## Pebp1 – Uncharacterized protein, Cavia porcellus

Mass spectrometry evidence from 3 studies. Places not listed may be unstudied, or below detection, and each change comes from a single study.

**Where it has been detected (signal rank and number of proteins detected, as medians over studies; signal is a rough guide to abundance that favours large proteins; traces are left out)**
cochlea: #50 of 1300 (1 study)
retina: #280 of 6600 (1 study)
sclera: #490 of 6100 (1 study)
choroid: #600 of 6700 (1 study)

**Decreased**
left ventricle free wall of guinea pig hearts | aortic constriction plus isoproterenol heart failure vs sham control | 1.4× (n=4)

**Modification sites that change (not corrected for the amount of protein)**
S113 phosphorylation (XP_003478299.1): left ventricle free wall of guinea pig hearts | aortic constriction plus isoproterenol heart failure vs sham control | 1.8× higher (n=4)
S78 phosphorylation (XP_003478299.1): left ventricle free wall of guinea pig hearts | aortic constriction plus isoproterenol heart failure vs sham control | 1.3× lower (n=4)